NADH dehydrogenase (Ubiquinone) 13 kDa B subunit (APZ42_032825) in Daphnia magna

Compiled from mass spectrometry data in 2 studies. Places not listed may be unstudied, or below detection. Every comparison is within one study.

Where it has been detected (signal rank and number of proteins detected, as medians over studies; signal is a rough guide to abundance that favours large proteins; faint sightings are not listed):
whole body; rank 800 of 4400 (1 study)
gut; rank 1100 of 5000 (1 study)
whole organism; rank 1400 of 2300 (1 study)